Title: Caenorhabditis elegans CCCH-type zinc finger protein oma-2 (oma-2) [Q23359]

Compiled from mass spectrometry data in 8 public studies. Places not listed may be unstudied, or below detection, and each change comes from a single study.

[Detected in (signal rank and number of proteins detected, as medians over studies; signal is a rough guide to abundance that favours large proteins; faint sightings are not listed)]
- whole organism	#1700 of 4500 (3 studies, 1100 to 2100)
- gonad	#1600 of 2700 (1 study)
- whole body	#3000 of 5100 (3 studies, 1600 to 3500)

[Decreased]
- tif-1A RNAi vs control RNAi at adult day 12, in whole adult Caenorhabditis elegans worms fed E. coli HT115: 1.7x (n=5)
- ncl-1 RNAi vs control RNAi at adult day 12, in whole adult Caenorhabditis elegans worms fed E. coli HT115: 1.8x (n=5)
- metformin (100 mM) vs untreated, in wild-type worms, in whole wild-type Caenorhabditis elegans worms grown on E. coli: 3.1x (n=3)

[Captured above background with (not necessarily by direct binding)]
- UV-crosslinked vs non-crosslinked oligo(dT) capture, wild type, in oligo(dT) pull-downs from young adult wild-type Caenorhabditis elegans worms: quantified only in WT crosslinked (n=2)
- UV-crosslinked vs non-crosslinked oligo(dT) capture, vhl-1(ok161) mutant, in oligo(dT) pull-downs from young adult vhl-1(ok161) mutant Caenorhabditis elegans worms: 150x (n=2)